Kl – Klotho, Mus musculus

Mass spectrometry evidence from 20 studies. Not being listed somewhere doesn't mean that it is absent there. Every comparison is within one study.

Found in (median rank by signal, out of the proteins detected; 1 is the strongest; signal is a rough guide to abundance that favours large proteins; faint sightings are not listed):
- urine	rank 540 of 1200 (2 studies, 260 to 830)
- kidney tubules	rank 1900 of 6100 (2 studies, 1600 to 2100)
- brain endothelial cells	rank 2500 of 7200 (1 study)
- kidney	rank 2600 of 6200 (12 studies, middle half 2000 to 3500)
- liver	rank 5600 of 11000 (1 study)
- brain	rank 6000 of 11000 (1 study)
- forebrain	rank 5100 of 7600 (1 study)

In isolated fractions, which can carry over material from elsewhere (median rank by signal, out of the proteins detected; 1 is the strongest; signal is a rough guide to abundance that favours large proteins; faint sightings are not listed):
- kidney, integral membranes	rank 500 of 1700 (1 study)

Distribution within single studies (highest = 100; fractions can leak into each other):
- kidney 100, brain 17, liver 12
- kidney 100, liver 23, brain 20

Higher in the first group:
- kidney of male mice; methionine-deprived diet vs control diet, both after ischemia-reperfusion injury: 1.5x (n=3)

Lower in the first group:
- kidney of adult male C57BL/6 mice; sepsis-associated acute kidney injury vs sepsis without kidney injury, both 24 h after LPS: 5.1x (n=6)
- kidney of male mice; ischemia-reperfusion injury vs sham, both on control diet: 3.2x (n=3)

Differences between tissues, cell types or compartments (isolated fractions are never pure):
- Mus musculus; kidney vs brain: 5.9x higher (n=2)
- Mus musculus; kidney vs brain: 4.9x higher (n=2)
- Mus musculus nuclear extract; kidney vs liver, ZT4: quantified only in Kidney ZT4 (n=3)